Title: Glycine max DUF3700 domain-containing protein (LOC547601)

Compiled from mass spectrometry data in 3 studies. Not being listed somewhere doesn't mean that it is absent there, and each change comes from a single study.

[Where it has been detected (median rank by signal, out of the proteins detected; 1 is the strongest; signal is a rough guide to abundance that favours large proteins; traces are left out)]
• tofu; no. 360 of 1300 (1 study)
• miso (microbial community with Glycine max); no. 540 of 1200 (1 study)
• radicle; no. 1200 of 3100 (1 study)
• root; no. 2900 of 5500 (1 study)

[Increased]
• roots including hypocotyl of 4-day-old soybean seedlings, cultivar Enrei; flooding (2 days) vs non-flooded, in wild type: 13× (n=3)
• roots including hypocotyl of 4-day-old soybean seedlings, flooding-tolerant mutant line; flooding (2 days) vs non-flooded, in mutant line: 8.7× (n=3)